Title: MYH1C (Uncharacterized protein), Gallus gallus [A0A1D5P525]

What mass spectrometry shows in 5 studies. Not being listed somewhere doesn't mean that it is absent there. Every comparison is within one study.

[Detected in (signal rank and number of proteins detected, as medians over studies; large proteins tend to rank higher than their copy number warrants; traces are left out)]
  skeletal muscle	rank 57 of 1000 (1 study)
  breast muscle	rank 140 of 840 (2 studies, 2 to 280)
  brain	rank 3700 of 6300 (1 study)

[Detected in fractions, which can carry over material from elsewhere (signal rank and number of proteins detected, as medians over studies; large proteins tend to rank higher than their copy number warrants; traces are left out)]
  pectoralis major muscle, sarcoplasmic reticulum	rank 380 of 1700 (1 study)